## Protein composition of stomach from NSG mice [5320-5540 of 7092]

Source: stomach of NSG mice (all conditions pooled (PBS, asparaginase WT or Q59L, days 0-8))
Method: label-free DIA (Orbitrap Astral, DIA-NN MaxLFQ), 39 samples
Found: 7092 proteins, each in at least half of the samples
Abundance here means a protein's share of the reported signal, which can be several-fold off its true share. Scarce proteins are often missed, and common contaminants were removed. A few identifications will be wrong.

5320. CCR4-NOT transcription complex subunit 6-like (Cnot6l) [14 ppm, detected in 36 of 39]
5321. KIF-binding protein (Kifbp) [14 ppm]
5322. Iron-sulfur cluster assembly 1 homolog, mitochondrial (Isca1) [14 ppm, detected in 36 of 39]
5323. Multiple PDZ domain protein (Mpdz) [14 ppm, detected in 33 of 39]
5324. ATP-binding cassette sub-family B member 6 (Abcb6) [14 ppm, detected in 37 of 39]
5325. Potassium channel tetramerisation domain containing 17 (Kctd17) [14 ppm, detected in 36 of 39]
5326. Nuclear receptor coactivator 2 (Ncoa2) [14 ppm, detected in 34 of 39]
5327. General transcription factor IIF subunit 2 (Gtf2f2) [14 ppm, detected in 38 of 39]
5328. Glutathione S-transferase Mu 4 (Gstm4) [13 ppm, detected in 37 of 39]
5329. Bifunctional heparan sulfate N-deacetylase/N-sulfotransferase 1 (Ndst1) [13 ppm, detected in 31 of 39]
5330. Sushi-repeat-containing protein SRPX (Srpx) [13 ppm, detected in 33 of 39]
5331. Interferon-induced protein with tetratricopeptide repeats 3 (Ifit3) [13 ppm, detected in 37 of 39]
5332. Dedicator of cytokinesis protein 6 (Dock6) [13 ppm]
5333. Disintegrin and metalloproteinase domain-containing protein 17 (Adam17) [13 ppm, detected in 38 of 39]
5334. Histone deacetylase 5 (Hdac5) [13 ppm, detected in 31 of 39]
5335. Rhomboid-related protein 4 (Rhbdd1) [13 ppm, detected in 35 of 39]
5336. Engulfment and cell motility protein 2 (Elmo2) [13 ppm, detected in 31 of 39]
5337. Transmembrane protein 161A (Tmem161a) [13 ppm, detected in 25 of 39]
5338. Potassium voltage-gated channel subfamily E member 2 (Kcne2) [13 ppm, detected in 25 of 39]
5339. Mediator of RNA polymerase II transcription subunit 15 (Med15) [13 ppm, detected in 36 of 39]
5340. DNA polymerase alpha subunit B (Pola2) [13 ppm, detected in 32 of 39]
5341. Estrogen-related receptor gamma (Esrrg) [13 ppm, detected in 31 of 39]
5342. Nucleolar GTP-binding protein 2 (Gnl2) [13 ppm, detected in 27 of 39]
5343. Non-histone chromosomal protein HMG-17 (Hmgn2) [13 ppm, detected in 27 of 39]
5344. C-Jun-amino-terminal kinase-interacting protein 3 (Mapk8ip3) [13 ppm, detected in 31 of 39]
5345. SH3 domain-containing protein 19 (Sh3d19) [13 ppm, detected in 36 of 39]
5346. Signal peptide peptidase-like 2A (Sppl2a) [13 ppm, detected in 28 of 39]
5347. Transmembrane protein 176B (Tmem176b) [13 ppm, detected in 36 of 39]
5348. E3 ubiquitin-protein ligase CBL-B (Cblb) [13 ppm, detected in 36 of 39]
5349. RNA-binding protein 33 (Rbm33) [13 ppm, detected in 32 of 39]
5350. Integrator complex subunit 11 (Ints11) [13 ppm, detected in 37 of 39]
5351. Autophagy-related protein 2 homolog A (Atg2a) [13 ppm]
5352. Transmembrane protein 186 (Tmem186) [13 ppm, detected in 34 of 39]
5353. Caspase-12 (Casp12) [13 ppm, detected in 37 of 39]
5354. CWF19-like protein 2 (Cwf19l2) [13 ppm, detected in 26 of 39]
5355. UDP-N-acetylglucosamine transferase subunit ALG14 (Alg14) [13 ppm, detected in 34 of 39]
5356. Chromodomain-helicase-DNA-binding protein 1 (Chd1) [13 ppm, detected in 38 of 39]
5357. Bcl2-associated agonist of cell death (Bad) [13 ppm, detected in 33 of 39]
5358. Sushi repeat-containing protein SRPX2 (Srpx2) [13 ppm, detected in 37 of 39]
5359. Sterol O-acyltransferase 2 (Soat2) [13 ppm, detected in 25 of 39]
5360. Small G protein signaling modulator 1 (Sgsm1) [13 ppm, detected in 34 of 39]
5361. Diphthine methyltransferase (Dph7) [13 ppm, detected in 35 of 39]
5362. Choline transporter-like protein 2 (Slc44a2) [13 ppm, detected in 34 of 39]
5363. Nuclear envelope pore membrane protein POM 121 (Pom121) [13 ppm, detected in 36 of 39]
5364. Tyrosine-protein phosphatase non-receptor type 12 (Ptpn12) [13 ppm]
5365. RIKEN cDNA 2310061I04 gene (2310061I04Rik) [13 ppm, detected in 32 of 39]
5366. Putative glutathione-specific gamma-glutamylcyclotransferase 2 (Chac2) [13 ppm, detected in 32 of 39]
5367. Actin filament-associated protein 1 (Afap1) [13 ppm, detected in 38 of 39]
5368. cAMP-dependent protein kinase inhibitor alpha (Pkia) [13 ppm, detected in 33 of 39]
5369. Intraflagellar transport protein 22 homolog (Ift22) [13 ppm, detected in 37 of 39]
5370. Cytokine receptor-like factor 3 (Crlf3) [13 ppm, detected in 34 of 39]
5371. Spliceosome-associated protein CWC15 homolog (Cwc15) [13 ppm, detected in 31 of 39]
5372. Nucleolar protein 9 (Nop9) [13 ppm, detected in 38 of 39]
5373. E3 ubiquitin-protein ligase TRIM50 (Trim50) [13 ppm, detected in 32 of 39]
5374. Mitogen-activated protein kinase kinase kinase 7 (Map3k7) [13 ppm, detected in 38 of 39]
5375. Disintegrin and metalloproteinase domain-containing protein 9 (Adam9) [13 ppm, detected in 38 of 39]
5376. Ectonucleoside triphosphate diphosphohydrolase 6 (Entpd6) [13 ppm, detected in 33 of 39]
5377. Zinc-regulated GTPase metalloprotein activator 1 (Zng1) [13 ppm]
5378. Chromodomain-helicase-DNA-binding protein 8 (Chd8) [13 ppm, detected in 35 of 39]
5379. F-box-like/WD repeat-containing protein TBL1XR1 (Tbl1xr1) [13 ppm]
5380. Putative E3 ubiquitin-protein ligase UBR7 (Ubr7) [13 ppm, detected in 33 of 39]
5381. Syncoilin (Sync) [13 ppm, detected in 33 of 39]
5382. Four and a half LIM domains protein 3 (Fhl3) [13 ppm, detected in 36 of 39]
5383. RNA polymerase II-associated protein 1 (Rpap1) [13 ppm]
5384. U3 small nucleolar RNA-associated protein 6 homolog (Utp6) [13 ppm]
5385. Tyrosine-protein phosphatase non-receptor type 13 (Ptpn13) [13 ppm]
5386. WD repeat-containing protein 81 (Wdr81) [13 ppm, detected in 34 of 39]
5387. ADP-ribosylation factor-binding protein GGA3 (Gga3) [13 ppm, detected in 37 of 39]
5388. Protein furry homolog (Fry) [13 ppm, detected in 36 of 39]
5389. Pre-mRNA cleavage complex 2 protein Pcf11 (Pcf11) [13 ppm, detected in 36 of 39]
5390. Ectonucleoside triphosphate diphosphohydrolase 5 (Entpd5) [13 ppm, detected in 35 of 39]
5391. ATP-binding cassette sub-family D member 1 (Abcd1) [13 ppm, detected in 33 of 39]
5392. Myopalladin (Mypn) [13 ppm, detected in 21 of 39]
5393. DNA-directed RNA polymerase I subunit RPA1 (Polr1a) [13 ppm, detected in 36 of 39]
5394. Thioredoxin reductase-like selenoprotein T (Selenot) [13 ppm, detected in 37 of 39]
5395. Probable rRNA-processing protein EBP2 (Ebna1bp2) [13 ppm, detected in 37 of 39]
5396. N-acylglucosamine 2-epimerase (Renbp) [13 ppm, detected in 38 of 39]
5397. Inhibitor of nuclear factor kappa-B kinase subunit alpha (Chuk) [13 ppm, detected in 34 of 39]
5398. Tudor domain-containing protein 3 (Tdrd3) [13 ppm]
5399. Pachytene checkpoint protein 2 homolog (Trip13) [13 ppm, detected in 33 of 39]
5400. Heme-binding protein 2 (Hebp2) [13 ppm, detected in 29 of 39]
5401. Importin subunit alpha-1 (Kpna2) [13 ppm, detected in 37 of 39]
5402. Merlin (Nf2) [13 ppm, detected in 35 of 39]
5403. Proteasome assembly chaperone 3 (Psmg3) [13 ppm, detected in 31 of 39]
5404. Elongator complex protein 4 (Elp4) [13 ppm, detected in 38 of 39]
5405. Pantothenate kinase 1 (Pank1) [13 ppm, detected in 35 of 39]
5406. THAP domain-containing protein 11 (Thap11) [13 ppm, detected in 38 of 39]
5407. Alpha-1,3-mannosyl-glycoprotein 2-beta-N-acetylglucosaminyltransferase (Mgat1) [13 ppm, detected in 32 of 39]
5408. GA-binding protein subunit beta-2 (Gabpb2) [13 ppm, detected in 29 of 39]
5409. Nephronectin (Npnt) [13 ppm, detected in 29 of 39]
5410. ATPase family AAA domain-containing protein 2 (Atad2) [13 ppm, detected in 38 of 39]
5411. H-2 class I histocompatibility antigen, Q9 alpha chain (H2-Q9) [13 ppm, detected in 24 of 39]
5412. Dyslexia-associated protein KIAA0319-like protein (Kiaa0319l) [13 ppm, detected in 30 of 39]
5413. DET1- and DDB1-associated protein 1 (Dda1) [13 ppm, detected in 23 of 39]
5414. Ras-related protein Rab-6B (Rab6b) [13 ppm, detected in 29 of 39]
5415. Syntaxin-1B (Stx1b) [13 ppm, detected in 27 of 39]
5416. Mitochondrial glutathione transporter SLC25A40 (Slc25a40) [13 ppm, detected in 36 of 39]
5417. Vam6/Vps39-like protein (Vps39) [13 ppm]
5418. General transcription factor IIH subunit 2 (Gtf2h2) [13 ppm, detected in 33 of 39]
5419. Ubiquitin-like protein 7 (Ubl7) [13 ppm, detected in 29 of 39]
5420. Protein NDRG4 (Ndrg4) [13 ppm, detected in 31 of 39]
5421. Protein kinase C eta type (Prkch) [13 ppm, detected in 33 of 39]
5422. Protein Smaug homolog 1 (Samd4a) [13 ppm]
5423. Unconventional prefoldin RPB5 interactor (Uri1) [13 ppm, detected in 35 of 39]
5424. Cytosolic iron-sulfur assembly component 3 (Ciao3) [13 ppm, detected in 35 of 39]
5425. Protein ELYS (Ahctf1) [13 ppm]
5426. G/T mismatch-specific thymine DNA glycosylase (Tdg) [13 ppm, detected in 31 of 39]
5427. Ceramide synthase 3 (Cers3) [13 ppm, detected in 30 of 39]
5428. Vacuolar protein sorting-associated protein 37B (Vps37b) [13 ppm]
5429. Neuroglobin (Ngb) [13 ppm, detected in 22 of 39]
5430. Protein phosphatase 1 regulatory subunit 37 (Ppp1r37) [13 ppm, detected in 37 of 39]
5431. Transcription factor GATA-4 (Gata4) [13 ppm, detected in 32 of 39]
5432. Hamartin (Tsc1) [13 ppm, detected in 38 of 39]
5433. Telomeric repeat-binding factor 2 (Terf2) [13 ppm, detected in 30 of 39]
5434. Cilia- and flagella-associated protein 418 (Cfap418) [13 ppm, detected in 36 of 39]
5435. Diacylglycerol O-acyltransferase 1 (Dgat1) [13 ppm, detected in 29 of 39]
5436. Histone acetyltransferase p300 (Ep300) [13 ppm, detected in 36 of 39]
5437. SWI/SNF-related matrix-associated actin-dependent regulator of chromatin subfamily D member 3 (Smarcd3) [13 ppm, detected in 35 of 39]
5438. Torsin-2A (Tor2a) [13 ppm]
5439. Molybdopterin synthase catalytic subunit (Mocs2) [13 ppm, detected in 33 of 39]
5440. UDP-glucose:glycoprotein glucosyltransferase 1 (Uggt2) [13 ppm, detected in 31 of 39]
5441. Ras GTPase-activating protein 2 (Rasa2) [13 ppm, detected in 33 of 39]
5442. YTH domain-containing family protein 2 (Ythdf2) [13 ppm, detected in 34 of 39]
5443. Tumor necrosis factor alpha-induced protein 8 (Tnfaip8) [13 ppm, detected in 33 of 39]
5444. MAP kinase-interacting serine/threonine-protein kinase 1 (Mknk1) [13 ppm, detected in 35 of 39]
5445. 2'-5'-oligoadenylate synthase-like protein 1 (Oasl1) [13 ppm, detected in 32 of 39]
5446. Synaptotagmin-7 (Syt7) [13 ppm, detected in 31 of 39]
5447. Zinc finger and BTB domain-containing protein 7A (Zbtb7a) [13 ppm, detected in 38 of 39]
5448. F-box only protein 2 (Fbxo2) [13 ppm, detected in 37 of 39]
5449. Gamma-sarcoglycan (Sgcg) [13 ppm, detected in 24 of 39]
5450. RUN domain-containing protein 1 (Rundc1) [13 ppm, detected in 29 of 39]
5451. F-BAR and double SH3 domains protein 2 (Fchsd2) [13 ppm, detected in 33 of 39]
5452. Dolichyl pyrophosphate Man9GlcNAc2 alpha-1,3-glucosyltransferase (Alg6) [13 ppm, detected in 23 of 39]
5453. Regulation of nuclear pre-mRNA domain-containing protein 2 (Rprd2) [13 ppm]
5454. Protein mono-ADP-ribosyltransferase PARP14 (Parp14) [13 ppm, detected in 38 of 39]
5455. Alpha-1,3-mannosyl-glycoprotein 4-beta-N-acetylglucosaminyltransferase A (Mgat4a) [13 ppm, detected in 34 of 39]
5456. CXXC-type zinc finger protein 1 (Cxxc1) [13 ppm, detected in 26 of 39]
5457. Coiled-coil domain-containing protein 134 (Ccdc134) [13 ppm, detected in 32 of 39]
5458. Neugrin (Ngrn) [13 ppm, detected in 25 of 39]
5459. COMM domain-containing protein 6 (Commd6) [13 ppm, detected in 35 of 39]
5460. Squalene synthase (Fdft1) [13 ppm, detected in 35 of 39]
5461. Dipeptidyl peptidase 4 (Dpp4) [13 ppm, detected in 32 of 39]
5462. StAR-related lipid transfer protein 13 (Stard13) [13 ppm, detected in 31 of 39]
5463. Lipid scramblase CLPTM1L (Clptm1l) [13 ppm, detected in 28 of 39]
5464. Asparaginyl-tRNA synthetase (Nars2) [13 ppm, detected in 32 of 39]
5465. CREB-regulated transcription coactivator 1 (Crtc1) [13 ppm, detected in 31 of 39]
5466. Trans-Golgi network integral membrane protein 2 (Tgoln2) [13 ppm, detected in 33 of 39]
5467. BRISC and BRCA1-A complex member 2 (Babam2) [13 ppm, detected in 30 of 39]
5468. 5'-nucleotidase domain containing 2 (Nt5dc2) [13 ppm, detected in 29 of 39]
5469. COMM domain-containing protein 8 (Commd8) [13 ppm, detected in 33 of 39]
5470. Zinc finger MIZ domain-containing protein 2 (Zmiz2) [13 ppm, detected in 34 of 39]
5471. Fibroblast growth factor receptor 2 (Fgfr2) [13 ppm, detected in 36 of 39]
5472. Maspardin (Spg21) [13 ppm, detected in 33 of 39]
5473. Adenylate cyclase type 6 (Adcy6) [13 ppm, detected in 32 of 39]
5474. Serine/threonine-protein kinase STK11 (Stk11) [13 ppm, detected in 34 of 39]
5475. Calcium-binding and coiled-coil domain-containing protein 1 (Calcoco1) [13 ppm, detected in 37 of 39]
5476. Glycerophosphocholine phosphodiesterase GPCPD1 (Gpcpd1) [13 ppm, detected in 38 of 39]
5477. Processing of 1, ribonuclease P/MRP family, (S. cerevisiae) (Pop1) [13 ppm, detected in 38 of 39]
5478. SR-related and CTD-associated factor 8 (Scaf8) [13 ppm, detected in 38 of 39]
5479. P2X purinoceptor 7 (P2rx7) [12 ppm, detected in 28 of 39]
5480. Vang-like protein 1 (Vangl1) [12 ppm, detected in 37 of 39]
5481. Importin-8 (Ipo8) [12 ppm, detected in 36 of 39]
5482. Regulator of G-protein signaling 6 (Rgs6) [12 ppm, detected in 32 of 39]
5483. Rho-related GTP-binding protein RhoG (Rhog) [12 ppm]
5484. E3 ubiquitin-protein ligase ZNRF2 (Znrf2) [12 ppm, detected in 26 of 39]
5485. Myosin-8 (Myh8) [12 ppm, detected in 21 of 39]
5486. Multiple inositol polyphosphate phosphatase 1 (Minpp1) [12 ppm, detected in 33 of 39]
5487. Serine/threonine-protein phosphatase 1 regulatory subunit 10 (Ppp1r10) [12 ppm]
5488. Armadillo repeat-containing X-linked protein 3 (Armcx3) [12 ppm, detected in 36 of 39]
5489. Threonine synthase-like 1 (Thnsl1) [12 ppm, detected in 36 of 39]
5490. WD repeat-containing protein 55 (Wdr55) [12 ppm, detected in 35 of 39]
5491. Kelch-like protein 22 (Klhl22) [12 ppm, detected in 38 of 39]
5492. Condensin complex subunit 1 (Ncapd2) [12 ppm, detected in 36 of 39]
5493. Transmembrane protein 102 (Tmem102) [12 ppm, detected in 34 of 39]
5494. Mediator of RNA polymerase II transcription subunit 1 (Med1) [12 ppm, detected in 36 of 39]
5495. Serine/threonine-protein kinase LMTK2 (Lmtk2) [12 ppm, detected in 38 of 39]
5496. Myelin regulatory factor (Myrf) [12 ppm, detected in 29 of 39]
5497. E3 ubiquitin-protein ligase LRSAM1 (Lrsam1) [12 ppm]
5498. Choline kinase alpha (Chka) [12 ppm, detected in 24 of 39]
5499. Mitotic spindle assembly checkpoint protein MAD2A (Mad2l1) [12 ppm, detected in 29 of 39]
5500. U3 small nucleolar RNA-associated protein 15 homolog (Utp15) [12 ppm, detected in 37 of 39]
5501. Zinc finger and BTB domain-containing protein 20 (Zbtb20) [12 ppm, detected in 33 of 39]
5502. Transmembrane protein 222 (Tmem222) [12 ppm, detected in 35 of 39]
5503. Guanylate-binding protein 3 (Gbp3) [12 ppm, detected in 32 of 39]
5504. Mitochondrial ubiquitin ligase activator of NFKB 1 (Mul1) [12 ppm, detected in 34 of 39]
5505. NEDD8 ultimate buster 1 (Nub1) [12 ppm]
5506. Serine/threonine-protein phosphatase 6 regulatory subunit 2 (Ppp6r2) [12 ppm, detected in 32 of 39]
5507. Splicing regulator ARVCF (Arvcf) [12 ppm, detected in 33 of 39]
5508. Exosome complex component MTR3 (Exosc6) [12 ppm, detected in 34 of 39]
5509. Inactive phospholipase C-like protein 1 (Plcl1) [12 ppm, detected in 38 of 39]
5510. [Pyruvate dehydrogenase [acetyl-transferring]]-phosphatase 2, mitochondrial (Pdp2) [12 ppm, detected in 33 of 39]
5511. N(6)-adenosine-methyltransferase catalytic subunit METTL3 (Mettl3) [12 ppm]
5512. MHC class II regulatory factor RFX1 (Rfx1) [12 ppm, detected in 28 of 39]
5513. Protein Wiz (Wiz) [12 ppm]
5514. Protein LTV1 homolog (Ltv1) [12 ppm, detected in 38 of 39]
5515. Autotaxin (Enpp2) [12 ppm, detected in 33 of 39]
5516. Sterol regulatory element-binding protein cleavage-activating protein (Scap) [12 ppm, detected in 33 of 39]
5517. Activin receptor type-2A (Acvr2a) [12 ppm, detected in 20 of 39]
5518. Platelet-activating factor acetylhydrolase (Pla2g7) [12 ppm, detected in 30 of 39]
5519. Roundabout homolog 2 (Robo2) [12 ppm, detected in 35 of 39]
5520. Acyl-CoA:lysophosphatidylglycerol acyltransferase 1 (Lpgat1) [12 ppm, detected in 35 of 39]
5521. pre-rRNA 2'-O-ribose RNA methyltransferase FTSJ3 (Ftsj3) [12 ppm, detected in 37 of 39]
5522. Membrane-associated guanylate kinase, WW and PDZ domain-containing protein 3 (Magi3) [12 ppm, detected in 38 of 39]
5523. Carboxypeptidase B2 (Cpb2) [12 ppm, detected in 33 of 39]
5524. Myeloid cell nuclear differentiation antigen-like protein (Mndal) [12 ppm, detected in 36 of 39]
5525. Ubiquitin carboxyl-terminal hydrolase CYLD (Cyld) [12 ppm, detected in 38 of 39]
5526. EEF1A lysine methyltransferase 1 (Eef1akmt1) [12 ppm, detected in 32 of 39]
5527. Helicase-like transcription factor (Hltf) [12 ppm, detected in 34 of 39]
5528. Complement C2 (C2) [12 ppm, detected in 31 of 39]
5529. PTB-containing, cubilin and LRP1-interacting protein (Pid1) [12 ppm, detected in 29 of 39]
5530. Hepatocyte nuclear factor 4-alpha (Hnf4a) [12 ppm, detected in 27 of 39]
5531. MAP kinase-activated protein kinase 3 (Mapkapk3) [12 ppm, detected in 38 of 39]
5532. CST complex subunit STN1 (Stn1) [12 ppm, detected in 36 of 39]
5533. Sorting nexin-11 (Snx11) [12 ppm, detected in 34 of 39]
5534. Inositol 1,4,5-triphosphate receptor associated 2 (Irag2) [12 ppm, detected in 30 of 39]
5535. Growth factor receptor-bound protein 7 (Grb7) [12 ppm, detected in 33 of 39]
5536. Lipoyl synthase, mitochondrial (Lias) [12 ppm, detected in 29 of 39]
5537. TNF receptor-associated factor 6 (Traf6) [12 ppm, detected in 32 of 39]
5538. Malonyl-CoA-acyl carrier protein transacylase, mitochondrial (Mcat) [12 ppm, detected in 37 of 39]
5539. Coagulation factor XII (F12) [12 ppm, detected in 26 of 39]
5540. Mesoderm induction early response protein 1 (Mier1) [12 ppm, detected in 36 of 39]